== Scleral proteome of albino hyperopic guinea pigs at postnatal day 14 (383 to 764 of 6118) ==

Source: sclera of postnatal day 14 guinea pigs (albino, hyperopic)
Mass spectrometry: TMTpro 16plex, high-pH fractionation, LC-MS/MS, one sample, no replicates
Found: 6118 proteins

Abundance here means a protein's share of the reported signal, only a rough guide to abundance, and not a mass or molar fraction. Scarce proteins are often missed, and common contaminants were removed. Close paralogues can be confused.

383. CPXM2 – F5/8 type C domain-containing protein — 0.053%
384. RCN3 – Uncharacterized protein — 0.053%
385. FKBP4 – Peptidylprolyl isomerase — 0.053%
386. LTBP4 – Uncharacterized protein — 0.053%
387. ACAN – Uncharacterized protein — 0.053%
388. RAB2B – Uncharacterized protein — 0.053%
389. IARS – Isoleucine--tRNA ligase, cytoplasmic — 0.053%
390. CASK – Uncharacterized protein — 0.053%
391. ARPC1B – Actin-related protein 2/3 complex subunit — 0.053%
392. IDH3A – Isocitrate dehydrogenase — 0.053%
393. AP2M1 – MHD domain-containing protein — 0.053%
394. XPNPEP2 – Uncharacterized protein — 0.053%
395. SPAG9 – Uncharacterized protein — 0.053%
396. INA – IF rod domain-containing protein — 0.052%
397. KANK2 – ANK_REP_REGION domain-containing protein — 0.052%
398. ALDH18A1 – Delta-1-pyrroline-5-carboxylate synthase — 0.052%
399. CNDP2 – M20_dimer domain-containing protein — 0.052%
400. PHB2 – PHB domain-containing protein — 0.052%
401. CLEC3B – C-type lectin domain-containing protein — 0.052%
402. HMGB1P1 – High mobility group protein B1 — 0.052%
403. YWHAG – 14_3_3 domain-containing protein — 0.052%
404. PGM3 – Phosphoacetylglucosamine mutase — 0.052%
405. Nsf – Uncharacterized protein — 0.052%
406. EFEMP2 – Uncharacterized protein — 0.052%
407. BCAP31 – Uncharacterized protein — 0.052%
408. Myh4 – Uncharacterized protein — 0.051%
409. ANXA11 – Annexin — 0.051%
410. SNTB2 – Uncharacterized protein — 0.051%
411. LOC100733646 – Histone H2A — 0.051%
412. DCTN2 – Uncharacterized protein — 0.051%
413. Rps2 – S5 DRBM domain-containing protein — 0.051%
414. LDHB – L-lactate dehydrogenase — 0.051%
415. ACSF2 – Uncharacterized protein — 0.051%
416. Ilk – Uncharacterized protein — 0.051%
417. CDH13 – Uncharacterized protein — 0.051%
418. YWHAZ – 14_3_3 domain-containing protein — 0.051%
419. CSPG4 – Uncharacterized protein — 0.05%
420. TOP1 – DNA topoisomerase I — 0.05%
421. STAT1 – Signal transducer and activator of transcription — 0.05%
422. KPNB1 – Importin N-terminal domain-containing protein — 0.05%
423. CAVIN1 – Uncharacterized protein — 0.05%
424. UPF1 – Uncharacterized protein — 0.05%
425. SLC25A3 – Uncharacterized protein — 0.05%
426. FKBP7 – Peptidylprolyl isomerase — 0.05%
427. CTNND1 – Uncharacterized protein — 0.05%
428. PDIA6 – Uncharacterized protein — 0.05%
429. HNRNPA3 – Uncharacterized protein — 0.05%
430. STT3A – Uncharacterized protein — 0.05%
431. ARHGDIA – Rho GDP-dissociation inhibitor 1 — 0.05%
432. PSMD3 – PCI domain-containing protein — 0.05%
433. ARPC2 – Arp2/3 complex 34 kDa subunit — 0.05%
434. SEPT11 – Septin-type G domain-containing protein — 0.05%
435. PRDX6 – Thioredoxin domain-containing protein — 0.049%
436. POFUT2 – Uncharacterized protein — 0.049%
437. KDELC1 – CAP10 domain-containing protein — 0.049%
438. FGB – Fibrinogen C-terminal domain-containing protein — 0.049%
439. EFTUD2 – Tr-type G domain-containing protein — 0.049%
440. Camk2d – Protein kinase domain-containing protein — 0.049%
441. ACAA2 – Uncharacterized protein — 0.049%
442. HARS – Histidine--tRNA ligase, cytoplasmic — 0.049%
443. Man2b1 – Alpha-mannosidase — 0.049%
444. ARF1 – Uncharacterized protein — 0.049%
445. LAMA4 – Uncharacterized protein — 0.049%
446. CCAR2 – DBC1 domain-containing protein — 0.049%
447. GMDS – NAD(P)-bd_dom domain-containing protein — 0.049%
448. ANXA4 – Annexin — 0.049%
449. PYGM – Alpha-1,4 glucan phosphorylase — 0.049%
450. SAFB – Uncharacterized protein — 0.049%
451. PGAM1 – Phosphoglycerate mutase — 0.049%
452. RPL4 – Ribos_L4_asso_C domain-containing protein — 0.049%
453. PFN1 – Profilin — 0.049%
454. CORO1C – Coronin — 0.048%
455. IKBIP – Uncharacterized protein — 0.048%
456. SUN2 – SUN domain-containing protein — 0.048%
457. ITGA1 – VWFA domain-containing protein — 0.048%
458. Cse1l – Importin N-terminal domain-containing protein — 0.048%
459. GSTP1 – Uncharacterized protein — 0.048%
460. DHX15 – Uncharacterized protein — 0.048%
461. NDUFS1 – Uncharacterized protein — 0.048%
462. Hp1bp3 – Uncharacterized protein — 0.048%
463. LOC100717337 – MX dynamin like GTPase 1 — 0.048%
464. UQCRC2 – Uncharacterized protein — 0.048%
465. RPS11 – Ribosomal_S17_N domain-containing protein — 0.048%
466. CALM2 – Calmodulin 2 — 0.048%
467. CAPN1 – Uncharacterized protein — 0.048%
468. WARS – WHEP-TRS domain-containing protein — 0.048%
469. TMOD3 – Uncharacterized protein — 0.047%
470. CKM – Uncharacterized protein — 0.047%
471. ITSN1 – Intersectin 1 — 0.047%
472. PTK7 – Uncharacterized protein — 0.047%
473. Rps16 – Uncharacterized protein — 0.047%
474. NID2 – Uncharacterized protein — 0.047%
475. SACM1L – SAC domain-containing protein — 0.047%
476. AKR7L – Aldo_ket_red domain-containing protein — 0.047%
477. ANKFY1 – Uncharacterized protein — 0.047%
478. LTBP2 – Uncharacterized protein — 0.047%
479. SLC25A12 – Uncharacterized protein — 0.047%
480. HIP1 – Uncharacterized protein — 0.047%
481. USO1 – Uncharacterized protein — 0.047%
482. TES – Testis derived transcript — 0.047%
483. Rps6 – 40S ribosomal protein S6 — 0.047%
484. PPA1 – Uncharacterized protein — 0.047%
485. Eif4b – RRM domain-containing protein — 0.047%
486. Pebp1 – Uncharacterized protein — 0.047%
487. RPL10A – Ribosomal protein — 0.047%
488. CCT6A – Uncharacterized protein — 0.047%
489. AGL – Uncharacterized protein — 0.047%
490. SARS – AA_TRNA_LIGASE_II domain-containing protein — 0.047%
491. PSMD1 – 26S proteasome non-ATPase regulatory subunit 1 — 0.047%
492. MYL2 – Uncharacterized protein — 0.047%
493. ALDH6A1 – Aldedh domain-containing protein — 0.047%
494. RPN2 – Dolichyl-diphosphooligosaccharide--protein glycosyltransferase subunit 2 — 0.046%
495. TAGLN2 – Transgelin — 0.046%
496. FUBP1 – Uncharacterized protein — 0.046%
497. Sdha – Succinate dehydrogenase [ubiquinone] flavoprotein subunit, mitochondrial — 0.046%
498. PPP1R12A – Protein phosphatase 1 regulatory subunit — 0.046%
499. ATIC – 5-aminoimidazole-4-carboxamide ribonucleotide formyltransferase/IMP cyclohydrolase — 0.046%
500. G6PD – Glucose-6-phosphate 1-dehydrogenase — 0.046%
501. P3H3 – Fe2OG dioxygenase domain-containing protein — 0.046%
502. Srsf1 – Uncharacterized protein — 0.046%
503. LMOD1 – WH2 domain-containing protein — 0.046%
504. Dld – Dihydrolipoyl dehydrogenase — 0.046%
505. MLEC – Malectin domain-containing protein — 0.046%
506. COLEC12 – C-type lectin domain-containing protein — 0.046%
507. Tgm2 – TGc domain-containing protein — 0.046%
508. RBP1 – FABP domain-containing protein — 0.046%
509. PADI2 – Uncharacterized protein — 0.046%
510. AK3 – GTP:AMP phosphotransferase AK3, mitochondrial — 0.045%
511. CMAS – Uncharacterized protein — 0.045%
512. ITGB5 – Integrin beta — 0.045%
513. PLP1 – Uncharacterized protein — 0.045%
514. PSMD2 – 26S proteasome non-ATPase regulatory subunit 2 — 0.045%
515. LOC100734047 – Protein phosphatase 2 scaffold subunit Aalpha — 0.045%
516. PC – Pyruvate carboxylase — 0.045%
517. LTF – Uncharacterized protein — 0.045%
518. Vdac1 – Uncharacterized protein — 0.045%
519. Ipo5 – Importin N-terminal domain-containing protein — 0.045%
520. LOC100733423 – Aldedh domain-containing protein — 0.045%
521. EEF1B2 – Uncharacterized protein — 0.045%
522. UGP2 – UTP--glucose-1-phosphate uridylyltransferase — 0.045%
523. Pdha1 – Pyruvate dehydrogenase E1 component subunit alpha — 0.045%
524. PYGL – Alpha-1,4 glucan phosphorylase — 0.045%
525. CLIC4 – Chloride intracellular channel protein — 0.045%
526. EHD1 – Uncharacterized protein — 0.044%
527. DDOST – Dolichyl-diphosphooligosaccharide--protein glycosyltransferase 48 kDa subunit — 0.044%
528. SRPX – Uncharacterized protein — 0.044%
529. Clu – Clusterin — 0.044%
530. ATP5PB – Uncharacterized protein — 0.044%
531. NUCB1 – Uncharacterized protein — 0.044%
532. LRPAP1 – Uncharacterized protein — 0.044%
533. FBLN5 – Uncharacterized protein — 0.044%
534. RNH1 – Uncharacterized protein — 0.044%
535. HUWE1 – Uncharacterized protein — 0.044%
536. CA3 – Carbonic anhydrase 3 — 0.044%
537. PDS5B – Uncharacterized protein — 0.044%
538. SHMT2 – Serine hydroxymethyltransferase — 0.044%
539. SEC23IP – Uncharacterized protein — 0.043%
540. MYL12B – Uncharacterized protein — 0.043%
541. SRP72 – Signal recognition particle subunit SRP72 — 0.043%
542. SPATS2L – Uncharacterized protein — 0.043%
543. CAPN6 – Calpain catalytic domain-containing protein — 0.043%
544. MYL6B – Uncharacterized protein — 0.043%
545. ANK2 – Ankyrin 2 — 0.043%
546. ATP6V1A – Uncharacterized protein — 0.043%
547. Rplp0 – 60S acidic ribosomal protein P0 — 0.043%
548. PDLIM5 – Uncharacterized protein — 0.043%
549. HSPA2 – Heat shock protein family A (Hsp70) member 2 — 0.043%
550. SUCLG2 – Succinate--CoA ligase — 0.043%
551. ALDH1L2 – 10-formyltetrahydrofolate dehydrogenase — 0.043%
552. VAT1 – PKS_ER domain-containing protein — 0.043%
553. SDHB – Succinate dehydrogenase [ubiquinone] iron-sulfur subunit, mitochondrial — 0.043%
554. SNX2 – PX domain-containing protein — 0.043%
555. LTBP1 – Uncharacterized protein — 0.043%
556. ADD1 – Aldolase_II domain-containing protein — 0.043%
557. OSBP – Oxysterol binding protein — 0.043%
558. Bzw1 – W2 domain-containing protein — 0.043%
559. ERC1 – FIP-RBD domain-containing protein — 0.043%
560. EEF1D – Uncharacterized protein — 0.042%
561. FMNL2 – Uncharacterized protein — 0.042%
562. FOLR1 – Folate_rec domain-containing protein — 0.042%
563. EIF3L – Eukaryotic translation initiation factor 3 subunit L — 0.042%
564. SERPIND1 – SERPIN domain-containing protein — 0.042%
565. CD109 – Uncharacterized protein — 0.042%
566. Prkaca – Uncharacterized protein — 0.042%
567. VCAM1 – Uncharacterized protein — 0.042%
568. RLBP1 – CRAL-TRIO domain-containing protein — 0.042%
569. DPP4 – Uncharacterized protein — 0.042%
570. FAM120A – Uncharacterized protein — 0.042%
571. LCP1 – Uncharacterized protein — 0.042%
572. TMED4 – GOLD domain-containing protein — 0.042%
573. RPSA – 40S ribosomal protein SA — 0.042%
574. GPX3 – Glutathione peroxidase — 0.042%
575. LOC100729580 – Sulfotransferase — 0.042%
576. PCYOX1 – Prenylcys_lyase domain-containing protein — 0.042%
577. MPZ – Ig-like domain-containing protein — 0.041%
578. RANBP2 – Uncharacterized protein — 0.041%
579. XPNPEP1 – Uncharacterized protein — 0.041%
580. PPP1CB – Serine/threonine-protein phosphatase — 0.041%
581. SF3A1 – Uncharacterized protein — 0.041%
582. VWA5A – Uncharacterized protein — 0.041%
583. RECK – Reversion inducing cysteine rich protein with kazal motifs — 0.041%
584. MAO-A – Amine oxidase — 0.041%
585. H0V7Z8 – Calpastatin — 0.041%
586. UGDH – UDP-glucose 6-dehydrogenase — 0.041%
587. APOA1 – Apolipoprotein A-I — 0.041%
588. TNNI1 – Uncharacterized protein — 0.041%
589. GARS – Glycine--tRNA ligase — 0.041%
590. TXNDC5 – Uncharacterized protein — 0.041%
591. AP3B1 – Uncharacterized protein — 0.041%
592. MYLK – Uncharacterized protein — 0.041%
593. RPS18 – Uncharacterized protein — 0.041%
594. HSPB1 – SHSP domain-containing protein — 0.041%
595. Gnb1 – Beta-transducin — 0.041%
596. SF3B2 – SAP domain-containing protein — 0.041%
597. USP7 – Uncharacterized protein — 0.041%
598. SH3GL1 – Uncharacterized protein — 0.041%
599. PTGFRN – Uncharacterized protein — 0.04%
600. ACIN1 – SAP domain-containing protein — 0.04%
601. RPL12 – Uncharacterized protein — 0.04%
602. IDH2 – Isocitrate dehydrogenase — 0.04%
603. SLC25A24 – Solute carrier family 25 member 24 — 0.04%
604. ABCE1 – Uncharacterized protein — 0.04%
605. ETFB – ETF domain-containing protein — 0.04%
606. Pa2g4 – Peptidase_M24 domain-containing protein — 0.04%
607. Gnai1 – Uncharacterized protein — 0.04%
608. LDB3 – Uncharacterized protein — 0.04%
609. ASPG – ANK_REP_REGION domain-containing protein — 0.04%
610. ARHGAP1 – Uncharacterized protein — 0.04%
611. MPP6 – Uncharacterized protein — 0.04%
612. PSMA1 – Proteasome subunit alpha type — 0.04%
613. HGS – Hepatocyte growth factor-regulated tyrosine kinase substrate — 0.039%
614. ARPC5 – Actin-related protein 2/3 complex subunit 5 — 0.039%
615. DPP3 – Dipeptidyl peptidase 3 — 0.039%
616. ERP29 – Endoplasmic reticulum resident protein 29 — 0.039%
617. DNAJC10 – DnaJ homolog subfamily C member 10 — 0.039%
618. SRRT – Uncharacterized protein — 0.039%
619. FAM129B – PH domain-containing protein — 0.039%
620. TMED2 – GOLD domain-containing protein — 0.039%
621. UCHL1 – Ubiquitin carboxyl-terminal hydrolase — 0.039%
622. RPL30 – Ribosomal_L7Ae domain-containing protein — 0.039%
623. EIF3J – Eukaryotic translation initiation factor 3 subunit J — 0.039%
624. HMCN1 – Uncharacterized protein — 0.039%
625. ITIH1 – Uncharacterized protein — 0.039%
626. CAD – Uncharacterized protein — 0.039%
627. RPS10-NUDT3 – S10_plectin domain-containing protein — 0.039%
628. YWHAQ – 14_3_3 domain-containing protein — 0.039%
629. CKB – Uncharacterized protein — 0.039%
630. PFKM – ATP-dependent 6-phosphofructokinase — 0.039%
631. EIF4G2 – Eukaryotic translation initiation factor 4 gamma 2 — 0.039%
632. S100A4 – Protein S100 — 0.039%
633. EIF4A3 – Uncharacterized protein — 0.039%
634. PALLD – Uncharacterized protein — 0.039%
635. SMOC1 – Uncharacterized protein — 0.039%
636. UBTF – Uncharacterized protein — 0.038%
637. GNA13 – Uncharacterized protein — 0.038%
638. ASPN – LRRNT domain-containing protein — 0.038%
639. NCKAP1 – Uncharacterized protein — 0.038%
640. MTHFD1 – Uncharacterized protein — 0.038%
641. CSDE1 – Cold shock domain-containing protein E1 — 0.038%
642. ABI3BP – ABI family member 3 binding protein — 0.038%
643. SWAP70 – PH domain-containing protein — 0.038%
644. CPNE3 – Uncharacterized protein — 0.038%
645. CAPZA2 – F-actin-capping protein subunit alpha — 0.038%
646. CRTAC1 – EGF_CA domain-containing protein — 0.038%
647. RBMX – RRM domain-containing protein — 0.038%
648. MAT2A – S-adenosylmethionine synthase — 0.038%
649. TMEM43 – Uncharacterized protein — 0.038%
650. PGM5 – Uncharacterized protein — 0.038%
651. KYAT3 – Aminotran_1_2 domain-containing protein — 0.038%
652. RAB7A – Uncharacterized protein — 0.038%
653. XPO1 – Exportin 1 — 0.038%
654. BASP1 – Brain abundant membrane attached signal protein 1 — 0.038%
655. CYFIP1 – Cytoplasmic FMR1-interacting protein — 0.038%
656. Hnrnpul1 – Uncharacterized protein — 0.038%
657. RTRAF – Uncharacterized protein — 0.038%
658. DNAJC3 – Uncharacterized protein — 0.037%
659. UBA2 – SUMO-activating enzyme subunit 2 — 0.037%
660. PPID – Uncharacterized protein — 0.037%
661. Sag – S-antigen — 0.037%
662. MATN2 – Uncharacterized protein — 0.037%
663. CACNA2D1 – VWFA domain-containing protein — 0.037%
664. PRMT1 – Methyltransf_25 domain-containing protein — 0.037%
665. DLG1 – Discs large MAGUK scaffold protein 1 — 0.037%
666. TPM1 – Uncharacterized protein — 0.037%
667. Eif4a2 – Uncharacterized protein — 0.037%
668. AP1G1 – AP-1 complex subunit gamma — 0.037%
669. Rpl7 – Uncharacterized protein — 0.037%
670. EGFR – Receptor protein-tyrosine kinase — 0.037%
671. Trim28 – Uncharacterized protein — 0.037%
672. ARHGDIB – Uncharacterized protein — 0.037%
673. EIF3B – Eukaryotic translation initiation factor 3 subunit B — 0.037%
674. NID1 – Uncharacterized protein — 0.037%
675. PFKP – ATP-dependent 6-phosphofructokinase — 0.037%
676. FGA – Fibrinogen alpha chain — 0.037%
677. SRL – Dynamin-type G domain-containing protein — 0.037%
678. FLII – Uncharacterized protein — 0.037%
679. LOC106025698 – Large ribosomal subunit protein eL21 — 0.037%
680. ABCF1 – Uncharacterized protein — 0.037%
681. FH – Uncharacterized protein — 0.037%
682. H2AFY2 – Core histone macro-H2A — 0.037%
683. ENPP2 – Ectonucleotide pyrophosphatase/phosphodiesterase 2 — 0.036%
684. RCN2 – Uncharacterized protein — 0.036%
685. MYLPF – Uncharacterized protein — 0.036%
686. PAFAH1B1 – Platelet-activating factor acetylhydrolase IB subunit alpha — 0.036%
687. CS – Citrate synthase — 0.036%
688. CORO1B – Coronin — 0.036%
689. TMED10 – GOLD domain-containing protein — 0.036%
690. IDH3B – Isocitrate dehydrogenase — 0.036%
691. Hsph1 – Uncharacterized protein — 0.036%
692. QARS – Glutamine--tRNA ligase — 0.036%
693. LASP1 – Uncharacterized protein — 0.036%
694. TWF2 – Uncharacterized protein — 0.036%
695. Sept5 – Septin-type G domain-containing protein — 0.036%
696. Sfpq – RRM domain-containing protein — 0.036%
697. AP3D1 – AP-3 complex subunit delta — 0.036%
698. Nefh – IF rod domain-containing protein — 0.036%
699. PDIA5 – Uncharacterized protein — 0.036%
700. HDGF – Uncharacterized protein — 0.036%
701. PLBD2 – Phospholipase B-like — 0.036%
702. PCMT1 – Protein-L-isoaspartate O-methyltransferase — 0.036%
703. ACADM – Uncharacterized protein — 0.036%
704. PSMC1 – AAA domain-containing protein — 0.036%
705. ADH5 – S-(hydroxymethyl)glutathione dehydrogenase — 0.036%
706. CRABP2 – FABP domain-containing protein — 0.036%
707. ENPP1 – Uncharacterized protein — 0.036%
708. Sec24c – SEC24 homolog C, COPII coat complex component — 0.036%
709. CSAD – Uncharacterized protein — 0.036%
710. SFXN3 – Sidoreflexin — 0.036%
711. PSMD11 – PCI domain-containing protein — 0.035%
712. RNPEP – Leuk-A4-hydro_C domain-containing protein — 0.035%
713. ETFDH – 4Fe-4S ferredoxin-type domain-containing protein — 0.035%
714. ACTR3 – Uncharacterized protein — 0.035%
715. USP9X – USP domain-containing protein — 0.035%
716. PSMA6 – Proteasome subunit alpha type — 0.035%
717. PALM2AKAP2 – AKAP2_C domain-containing protein — 0.035%
718. SEPT8 – Septin-type G domain-containing protein — 0.035%
719. NUP93 – Nuclear pore complex protein Nup93 — 0.035%
720. RPS5 – Ribosomal_S7 domain-containing protein — 0.035%
721. UBR4 – UBR-type domain-containing protein — 0.035%
722. Arpc1a – Actin-related protein 2/3 complex subunit — 0.035%
723. PAK2 – Non-specific serine/threonine protein kinase — 0.035%
724. PLOD3 – Procollagen-lysine,2-oxoglutarate 5-dioxygenase 3 — 0.035%
725. LOC100713781 – Uncharacterized protein — 0.035%
726. PTBP1 – Uncharacterized protein — 0.035%
727. MYO18A – Uncharacterized protein — 0.035%
728. ACTR2 – Actin-related protein 2 — 0.035%
729. CMPK1 – UMP-CMP kinase — 0.035%
730. RAB11B – Uncharacterized protein — 0.035%
731. PICALM – ENTH domain-containing protein — 0.035%
732. EIF2S2 – eIF2B_5 domain-containing protein — 0.035%
733. CLTA – Clathrin light chain — 0.035%
734. LGALS3 – Galectin — 0.035%
735. RPL23 – Uncharacterized protein — 0.035%
736. DLAT – Acetyltransferase component of pyruvate dehydrogenase complex — 0.035%
737. CKAP5 – Uncharacterized protein — 0.035%
738. Hnrnph1 – Uncharacterized protein — 0.035%
739. NME2 – Nucleoside diphosphate kinase — 0.035%
740. LMAN2 – L-type lectin-like domain-containing protein — 0.035%
741. LRRC59 – Uncharacterized protein — 0.035%
742. BCLAF1 – Uncharacterized protein — 0.035%
743. AMPD2 – AMP deaminase — 0.035%
744. GFPT1 – Uncharacterized protein — 0.034%
745. FKBP5 – Peptidylprolyl isomerase — 0.034%
746. EPS15L1 – Uncharacterized protein — 0.034%
747. MECP2 – Methyl-CpG-binding protein 2 — 0.034%
748. Slk – Uncharacterized protein — 0.034%
749. H0V4H8 – KH domain-containing protein — 0.034%
750. C2 – Uncharacterized protein — 0.034%
751. TENM3 – Uncharacterized protein — 0.034%
752. TPM4 – Uncharacterized protein — 0.034%
753. DYNC1LI2 – Uncharacterized protein — 0.034%
754. MARS – Uncharacterized protein — 0.034%
755. SNX1 – PX domain-containing protein — 0.034%
756. LEMD2 – LEM domain-containing protein — 0.034%
757. PRKCA – Protein kinase C — 0.034%
758. RUVBL2 – RuvB-like helicase — 0.034%
759. HADH – Uncharacterized protein — 0.034%
760. A0A286XJE0 – Ig-like domain-containing protein — 0.034%
761. ITGBL1 – Uncharacterized protein — 0.034%
762. ACADL – Acyl-CoA dehydrogenase long chain — 0.034%
763. UQCRC1 – Uncharacterized protein — 0.034%
764. SOD3 – Superoxide dismutase — 0.034%